## Homo sapiens NRDC, Nardilysin (entries 1 to 285 of 857)

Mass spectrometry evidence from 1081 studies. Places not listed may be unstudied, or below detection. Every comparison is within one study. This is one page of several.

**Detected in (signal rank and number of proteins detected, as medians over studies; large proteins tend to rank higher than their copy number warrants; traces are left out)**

• A673 cells [#280 of 5900 (2 studies, 270 to 280)]
• LM2 cells [#330 of 7400 (1 study)]
• THP-1 macrophages (Homo sapiens with Vaccinia virus) [#380 of 7200 (1 study)]
• MRC-5 cells (Homo sapiens with Simian adenovirus Y25 with Severe acute respiratory syndrome coronavirus 2) [#350 of 5900 (1 study)]
• OCI-Ly1 cells [#460 of 7900 (1 study)]
• stem cell-derived cerebral organoids [#420 of 5600 (1 study)]
• Ewing sarcoma xenograft tumors (Homo sapiens with Mus musculus) [#460 of 5600 (1 study)]
• NCI-H1568 cells [#540 of 7200 (1 study)]
• 1BR3-hTERT cells [#550 of 7400 (1 study)]
• MDA-MB-231-LM2 cells [#500 of 5600 (1 study)]
• 1321N1 cells [#710 of 11000 (1 study)]
• cervical squamous cell carcinoma cells [#550 of 6300 (1 study)]
• fibroblasts (Homo sapiens with Murine respirovirus) [#600 of 7300 (1 study)]
• SNU-C5 cells (Homo sapiens with Escherichia coli) [#670 of 9100 (1 study)]
• A549 cells (Homo sapiens with Simian adenovirus Y25 with Severe acute respiratory syndrome coronavirus 2) [#580 of 6400 (1 study)]
• OVCAR-8 cells [#580 of 6300 (2 studies, 450 to 710)]
• MCF7 and T47D cells [#630 of 7400 (1 study)]
• MDA-MB-468 cells [#520 of 4800 (4 studies, 170 to 1600)]
• A549-hACE2 cells (Homo sapiens with Severe acute respiratory syndrome coronavirus 2) [#620 of 6700 (1 study)]
• SNU-C5 cells [#680 of 8000 (1 study)]
• THP-1 cells (Homo sapiens with Semliki Forest virus) [#540 of 4900 (1 study)]
• A549-hACE2 cells [#640 of 6700 (1 study)]
• JJN-3 cells [#740 of 8400 (1 study)]
• Flp-In 293 cells [#700 of 7700 (1 study)]
• ES-2 cells [#570 of 4800 (1 study)]
• GAMG cells [#690 of 7000 (2 studies, 670 to 700)]
• mesangial cells [#680 of 6800 (1 study)]
• Ewing sarcoma cells [#710 of 7300 (1 study)]
• low-grade serous ovarian cancer cells [#480 of 3400 (1 study)]
• MRC-5 cells [#580 of 4700 (2 studies, 400 to 760)]
• lymphoma cell lines [#800 of 9100 (1 study)]
• Hs 578T cells [#660 of 5500 (1 study)]
• Panc 10.05 cells [#660 of 5500 (1 study)]
• bone marrow stromal stem cells [#550 of 3700 (1 study)]
• NCI-H929 cells [#840 of 8500 (1 study)]
• RERF-LC-KJ cells [#520 of 3300 (1 study)]
• naive pluripotent stem cells [#600 of 4300 (1 study)]
• SCC13 cells [#620 of 4400 (1 study)]
• BT-549 cells [#730 of 5900 (4 studies, 450 to 1500)]
• RC-K8 cells [#850 of 7800 (1 study)]
• LN-229 cells [#430 of 2000 (2 studies, 330 to 540)]
• SET-2 cells [#770 of 5900 (1 study)]
• OECM-1 cells [#820 of 6700 (1 study)]
• SNU-423 cells [#820 of 6600 (1 study)]
• NALM-6 cells [#920 of 8100 (1 study)]
• organotypic epidermis [#850 of 6700 (1 study)]
• UT-7 cells [#800 of 5900 (1 study)]
• MUTZ-3 cells [#680 of 4200 (1 study)]
• NT2-D1 cells [#730 of 4800 (1 study)]
• placenta barrier model [#880 of 7000 (1 study)]
• KM12L4a cells [#800 of 5600 (1 study)]
• THP-1 cells (Homo sapiens with Mycobacterium marinum) [#590 of 3100 (1 study)]
• cancer cell lines [#910 of 6900 (2 studies, 650 to 1200)]
• TEX cells [#900 of 6800 (1 study)]
• LM3 cells [#810 of 5300 (1 study)]
• PC-3 cells [#850 of 5800 (10 studies, middle half 660 to 1300)]
• sperm [#640 of 3300 (8 studies, middle half 430 to 720)]
• 293T cells (Homo sapiens with Severe acute respiratory syndrome coronavirus 2) [#980 of 7600 (1 study)]
• HFFF2 cells (Homo sapiens with Human betaherpesvirus 5) [#940 of 6800 (1 study)]
• MEL202 R625G-DEG cells [#1000 of 7900 (1 study)]
• cancer-associated fibroblasts [#940 of 6700 (2 studies, 690 to 1200)]
• fibroblasts (Homo sapiens with human cytomegalovirus) [#930 of 6600 (1 study)]
• BT-474 cells [#880 of 5800 (4 studies, 580 to 1400)]
• mammary epithelial and breast cancer cell lines [#780 of 4300 (1 study)]
• HFFF-TERT fibroblasts (Homo sapiens with human cytomegalovirus) [#910 of 5800 (1 study)]
• mammary xenograft tumor (Homo sapiens with Mus musculus) [#1100 of 8100 (1 study)]
• tumor interstitial fluid [#570 of 2200 (1 study)]
• HEL92.1.7 cells [#920 of 5800 (1 study)]
• SKOV3-IP1 cells [#970 of 6300 (1 study)]
• iPSC-derived retinal pigment epithelium [#1100 of 7600 (1 study)]
• MM6 cells [#940 of 5900 (1 study)]
• osteosarcoma cells [#1000 of 7100 (1 study)]
• A549 cells (Homo sapiens with Influenza B virus) [#900 of 5300 (1 study)]
• HPNE cells [#880 of 4900 (1 study)]
• embryoid bodies [#1100 of 7200 (1 study)]
• glioblastoma stem cells [#730 of 3400 (1 study)]
• WM239A cells [#1100 of 7200 (1 study)]
• cholangiocytes [#1100 of 7500 (1 study)]
• cultured breast cell line [#1100 of 6900 (1 study)]
• giant cell tumor of bone cells [#1100 of 7000 (1 study)]
• H460 cells [#1000 of 6500 (1 study)]
• GP2d cells [#1000 of 6200 (1 study)]
• BLM cells [#1200 of 7700 (1 study)]
• cultured cancer cells [#1200 of 8300 (1 study)]
• pancreatic stellate cells [#850 of 4200 (1 study)]
• T2 cells [#900 of 4700 (1 study)]
• Mono-Mac-6 cells [#1000 of 6000 (1 study)]
• MOLT-4 cells [#990 of 5600 (2 studies, 860 to 1100)]
• KG-1a cells [#1000 of 6000 (1 study)]
• CD34+ bone marrow cells [#860 of 4100 (1 study)]
• U1 cells (Homo sapiens with Human immunodeficiency virus 1) [#1100 of 6400 (1 study)]
• BJ-5ta cells [#1100 of 6400 (1 study)]
• DU145 cells [#1100 of 6200 (2 studies, 810 to 1300)]
• NCI-H660 cells [#1300 of 9500 (1 study)]
• dental pulp stem cells [#900 of 4400 (1 study)]
• bronchial epithelial cells [#920 of 4600 (2 studies, 530 to 1300)]
• COR-L24 cells [#1300 of 8500 (1 study)]
• EOL-1 cells [#1000 of 5900 (1 study)]
• CaOV3 cells [#980 of 5000 (1 study)]
• U937 cells [#1000 of 5400 (6 studies, 770 to 1600)]
• SK-OV-3 cells [#920 of 4400 (4 studies, 760 to 1600)]
• induced pluripotent stem cells [#1200 of 7300 (17 studies, middle half 980 to 1800)]
• AML blasts [#1100 of 5800 (2 studies, 930 to 1200)]
• N/TERT keratinocytes [#960 of 4700 (1 study)]
• K562 cells [#1100 of 5900 (23 studies, middle half 640 to 1400)]
• bladder cancer cell lines [#970 of 4900 (1 study)]
• HFFF-TERT fibroblasts (Homo sapiens with Vaccinia virus) [#1200 of 6900 (2 studies, 820 to 1500)]
• Huh7 cells (Homo sapiens with Severe acute respiratory syndrome coronavirus 2) [#1200 of 7600 (1 study)]
• HFFF-TERT fibroblasts [#1200 of 6900 (2 studies, 820 to 1500)]
• HaCaT cells [#1200 of 7100 (4 studies, 860 to 1700)]
• HAP1 cells [#1200 of 7000 (12 studies, middle half 1000 to 1400)]
• A549-ACE2 cells (Homo sapiens with Severe acute respiratory syndrome coronavirus 2) [#1100 of 5700 (3 studies, 1000 to 1800)]
• IGROV1 cells [#1000 of 5200 (1 study)]
• UM-UC-3 cells [#910 of 4100 (2 studies, 900 to 930)]
• hTERT RPE-1 cells [#1200 of 7100 (3 studies, 630 to 2200)]
• SKM-1 cells [#1100 of 6000 (1 study)]
• A549-ACE2 cells [#1100 of 5700 (3 studies, 1000 to 1800)]
• PL-21 cells [#1100 of 5700 (1 study)]
• prostate tumor orthograft (Homo sapiens with Mus musculus) [#780 of 3000 (1 study)]
• OV81.2 cells [#1200 of 7200 (1 study)]
• SUM159PT cells [#1100 of 5600 (4 studies, 450 to 1300)]
• JHOC-5 cells [#1200 of 6900 (2 studies, 700 to 1700)]
• SK-MEL-147 cells [#1300 of 8000 (1 study)]
• KG-1 cells [#1100 of 6000 (1 study)]
• Huh7 cells (Homo sapiens with SARS coronavirus) [#1200 of 6500 (1 study)]
• MV4-11 cells [#1200 of 6300 (6 studies, 730 to 2500)]
• retinal pigment epithelium [#1200 of 7100 (1 study)]
• glioblastoma cells [#1400 of 8700 (2 studies, 990 to 1700)]
• OCI-AML5 cells [#1100 of 5900 (1 study)]
• SK-MEL-28 cells [#1500 of 11000 (1 study)]
• pancreatic cancer cell lines [#870 of 3500 (1 study)]
• RD cells [#1300 of 7700 (2 studies, 1000 to 1600)]
• hESC-derived organoids [#1200 of 7200 (1 study)]
• hematopoietic stem cells [#870 of 3500 (1 study)]
• trophoblast stem cells [#1100 of 5200 (2 studies, 830 to 1300)]
• dermal microvascular endothelial cells [#1200 of 6700 (2 studies, 1100 to 1400)]
• THP-1 cells [#990 of 4400 (20 studies, middle half 710 to 1400)]
• LNCaP AI cells [#1200 of 6700 (1 study)]
• HBEC3-KT cells [#1000 of 4600 (1 study)]
• T47D cells [#1000 of 4800 (7 studies, 500 to 1700)]
• sputum [#470 of 960 (1 study)]
• NCH82 cells [#780 of 2600 (1 study)]
• SD-1 cells [#1200 of 5700 (1 study)]
• bone marrow mesenchymal stem cells [#1100 of 5500 (2 studies, 770 to 1500)]
• HL-60 cells [#1100 of 4800 (4 studies, 420 to 1800)]
• BxPC-3 cells [#900 of 3300 (3 studies, 900 to 1500)]
• dermal lymphatic endothelial cells [#1100 of 4600 (1 study)]
• OVSAHO cells [#1100 of 5000 (1 study)]
• UMRC-2 cells [#770 of 2400 (1 study)]
• Huh7 cells (Homo sapiens with MERS coronavirus) [#1300 of 6900 (1 study)]
• NT2 cells [#1200 of 6100 (2 studies, 950 to 1500)]
• KBM-7 cells [#1400 of 7500 (1 study)]
• U2OS cells [#1100 of 5000 (19 studies, middle half 860 to 1300)]
• trophectoderm-like cells [#1500 of 8600 (1 study)]
• A549 cells [#1300 of 6300 (28 studies, middle half 990 to 2000)]
• A1847 cells [#1100 of 4400 (1 study)]
• THP-1 macrophages [#1100 of 4800 (8 studies, middle half 900 to 1300)]
• ovarian clear cell carcinoma cells [#1300 of 6100 (1 study)]
• CHLA-266 cells [#840 of 2700 (1 study)]
• Jurkat cells [#1300 of 6300 (16 studies, middle half 1200 to 1700)]
• MEG-01 cells [#1400 of 7300 (2 studies, 1200 to 1500)]
• A549 cells (Homo sapiens with Human adenovirus C serotype 5) [#1200 of 5600 (1 study)]
• T24 cells [#1200 of 5700 (3 studies, 650 to 1600)]
• 3D bone model [#940 of 3300 (1 study)]
• osteoblasts [#1400 of 7100 (1 study)]
• KURAMOCHI cells [#1200 of 5100 (1 study)]
• A-498 cells [#1200 of 5300 (2 studies, 1100 to 1300)]
• KARPAS-45 cells [#960 of 3400 (1 study)]
• LP-1 cells [#1500 of 8100 (1 study)]
• PC-3 and PC-3M cells [#850 of 2600 (1 study)]
• SiHa cells (Homo sapiens with Human papillomavirus type 16) [#1000 of 3900 (1 study)]
• HFFF2 cells [#1400 of 6700 (1 study)]
• NB1 cells [#1500 of 8300 (2 studies, 1300 to 1700)]
• CCRF-CEM cells [#1000 of 3600 (1 study)]
• KYSE-270 cells [#1500 of 8300 (1 study)]
• pleura [#1300 of 5500 (1 study)]
• testis [#1300 of 5700 (1 study)]
• P12-ICHIKAWA cells [#970 of 3300 (1 study)]
• embryonic stem cells [#1400 of 7200 (5 studies, 950 to 2800)]
• OPM-2 cells [#1500 of 8100 (1 study)]
• NCI-H2030 cells [#1300 of 5600 (2 studies, 1100 to 1400)]
• SaOS-2 cells [#1300 of 5400 (2 studies, 580 to 1900)]
• H1792 cells [#920 of 2900 (1 study)]
• IMR-32 cells [#970 of 3200 (1 study)]
• LN-18 cells [#820 of 2300 (1 study)]
• Huh1 cells [#1300 of 5900 (2 studies, 630 to 2000)]
• HFFF-TERT fibroblasts (Homo sapiens with Human betaherpesvirus 5) [#1400 of 7000 (2 studies, 1400 to 1500)]
• HUVEC-CS cells [#1300 of 5900 (1 study)]
• EA.hy926 cells [#1600 of 7900 (2 studies, 1200 to 1900)]
• foreskin fibroblasts [#1300 of 5100 (2 studies, 650 to 1900)]
• iPSC-derived neuronal cells [#1500 of 7600 (1 study)]
• bronchial epithelial cells (Homo sapiens with Severe acute respiratory syndrome coronavirus 2) [#1300 of 5400 (1 study)]
• bronchial epithelial cells (Homo sapiens with Severe acute respiratory syndrome-related coronavirus) [#1300 of 5400 (1 study)]
• SUP-T1 cells [#990 of 3100 (1 study)]
• SK-N-BE(2) cells (Homo sapiens with Human alphaherpesvirus 3) [#1300 of 5600 (1 study)]
• glioma stem cells [#1500 of 7000 (3 studies, 1100 to 1600)]
• WaGa cells (Homo sapiens with Merkel cell polyomavirus) [#1200 of 4200 (1 study)]
• A375R cells [#1300 of 5600 (1 study)]
• HCT116 cells [#1300 of 5600 (30 studies, middle half 1000 to 1600)]
• NCI-H23 cells [#1300 of 5400 (2 studies, 780 to 1900)]
• HEK293A cells [#1200 of 4400 (1 study)]
• ML-2 cells [#1400 of 5800 (1 study)]
• T-REx-293 cells [#1500 of 7100 (2 studies, 1100 to 1900)]
• OCI-AML3 cells [#1200 of 4300 (3 studies, 1100 to 1400)]
• neural stem cells [#1700 of 8400 (2 studies, 1600 to 1700)]
• pericytes [#1500 of 6500 (1 study)]
• liver sinusoidal endothelial cells [#1500 of 6800 (1 study)]
• H4 cells [#1300 of 5100 (1 study)]
• MOLM-13 cells [#1400 of 5800 (3 studies, 1300 to 1800)]
• HPAC cells [#1200 of 4300 (2 studies, 1100 to 1300)]
• iPSC-derived myoblasts [#1400 of 5700 (1 study)]
• RS4;11 cells [#1400 of 5800 (1 study)]
• LS1034 cells [#1600 of 7900 (1 study)]
• A375 cells [#1400 of 6000 (13 studies, middle half 1000 to 1600)]
• SIG-M5 cells [#1400 of 5800 (1 study)]
• MIA PaCa-2 cells [#1400 of 6100 (9 studies, middle half 750 to 1900)]
• Hep3B2.1-7 cells [#1500 of 6600 (1 study)]
• PLB-985 cells [#1400 of 5900 (1 study)]
• Calu-3 cells (Homo sapiens with Severe acute respiratory syndrome coronavirus 2) [#1600 of 7400 (4 studies, 810 to 2300)]
• RPE1 cells [#1300 of 4600 (3 studies, 800 to 1700)]
• 293T cells [#1400 of 5400 (2 studies, 1000 to 1700)]
• choroid plexus organoids [#1500 of 6300 (1 study)]
• HCCLM3 cells [#1400 of 5800 (1 study)]
• HEK293 cells [#1400 of 6000 (47 studies, middle half 1200 to 1800)]
• IMR-90 cells [#1600 of 7500 (1 study)]
• bone marrow plasma cells [#1400 of 5900 (1 study)]
• Panc-1 cells [#1500 of 6200 (6 studies, 840 to 2100)]
• U251 cells [#1400 of 5400 (3 studies, 920 to 2000)]
• Huh7 cells [#1600 of 7400 (9 studies, middle half 1300 to 2500)]
• NCI-H292 cells [#1500 of 6000 (1 study)]
• HEK293 Flp-In cells [#1700 of 8400 (1 study)]
• BeWo b30 cells [#1200 of 4000 (1 study)]
• 2102Ep cells [#1100 of 3200 (1 study)]
• LPS141 cells [#1500 of 6600 (1 study)]
• lentoid bodies [#1800 of 8700 (1 study)]
• pericytes (Homo sapiens with Human immunodeficiency virus 1 with Severe acute respiratory syndrome coronavirus 2) [#1500 of 6500 (1 study)]
• ALL-SIL cells [#1100 of 3300 (1 study)]
• NIH:OVCAR-3 cells [#1400 of 4900 (1 study)]
• PEER cells [#1100 of 3400 (1 study)]
• iPSC-derived neural cells [#1800 of 8300 (1 study)]
• activated CD4+ T cells [#1100 of 3400 (1 study)]
• fibroblasts [#1600 of 6800 (5 studies, 600 to 2200)]
• RKO cells [#1400 of 5600 (8 studies, middle half 1300 to 2100)]
• MNT-1 cells [#1500 of 5800 (2 studies, 1000 to 1900)]
• Patu-T cells [#1000 of 2800 (1 study)]
• HSB-2 cells [#1100 of 3300 (1 study)]
• A2780 cells [#1700 of 7300 (3 studies, 730 to 1900)]
• epidermis [#790 of 1700 (2 studies, 380 to 1200)]
• HEK293T cells [#1400 of 5500 (42 studies, middle half 1000 to 1900)]
• cultured adipocytes [#1500 of 6000 (1 study)]
• meibomian gland carcinoma cells [#1200 of 3800 (1 study)]
• ACHN cells [#1100 of 3400 (1 study)]
• HT-29 cells [#1700 of 7500 (5 studies, 1500 to 2400)]
• ERα-CALUX cells [#1400 of 4700 (1 study)]
• iPSC-derived cardiomyocyte differentiation culture [#1300 of 4400 (1 study)]
• K029A cells [#1600 of 6600 (1 study)]
• QBI-293 cells [#1700 of 7000 (1 study)]
• trophectoderm stem cells [#1100 of 3000 (1 study)]
• tumor pericytes [#1500 of 5600 (1 study)]
• NCI-H1975 cells [#1500 of 5500 (2 studies, 1300 to 1700)]
• colorectal cancer organoids [#1600 of 6300 (2 studies, 950 to 2200)]
• Caco-2 cells [#1500 of 5700 (4 studies, 360 to 2200)]
• PL45 cells [#1000 of 2500 (1 study)]
• HFF-1 cells [#1400 of 4700 (4 studies, 1400 to 1700)]
• BJ fibroblasts [#1000 of 2500 (1 study)]
• luminal progenitor cells [#1500 of 5800 (1 study)]
• SH-SY5Y cells [#1800 of 7500 (12 studies, middle half 1300 to 2500)]
• SeAx cells [#1200 of 3500 (1 study)]
• MM.1S cells [#1500 of 5600 (8 studies, middle half 1400 to 1800)]
• DKFZ-BT40 cells [#1500 of 5600 (1 study)]
• SW1710 cells [#1000 of 2500 (1 study)]
• acute myeloid leukemia cells [#1300 of 4300 (1 study)]
• pericytes (Homo sapiens with Severe acute respiratory syndrome coronavirus 2) [#1600 of 6500 (1 study)]
• T-ALL cells [#1800 of 7500 (1 study)]
• AC16 cells [#1700 of 6500 (2 studies, 1600 to 1700)]
• RPMI-8226 cells [#1600 of 6200 (2 studies, 1500 to 1800)]
• PNT1A cells [#1500 of 5300 (1 study)]
• skin fibroblasts [#1300 of 4300 (8 studies, middle half 1000 to 1600)]
• A549 cells (Homo sapiens with Influenza A virus) [#1700 of 7100 (4 studies, 840 to 2400)]
• MFM223 and MDA-MB-231 cells [#1700 of 6900 (1 study)]
• mesenchymal stem cells [#1600 of 6300 (3 studies, 1400 to 1800)]
• colon cancer cells [#1600 of 6100 (1 study)]
• brain endothelial cells [#1900 of 8500 (1 study)]
• dermal fibroblasts [#1600 of 5700 (9 studies, middle half 1400 to 2400)]
• DAOY cells [#1600 of 5900 (2 studies, 1100 to 2100)]